Title: Sus scrofa DTNB Dystrobrevin

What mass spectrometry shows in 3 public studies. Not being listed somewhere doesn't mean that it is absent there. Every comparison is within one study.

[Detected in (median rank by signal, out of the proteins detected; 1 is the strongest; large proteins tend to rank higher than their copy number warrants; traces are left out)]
  cerebral cortex; no. 2100 of 4600 (1 study)
  anterior pituitary cells; no. 2700 of 6400 (1 study)
  caudate nucleus; no. 2800 of 5100 (1 study)
  endometrium; no. 3100 of 5100 (1 study)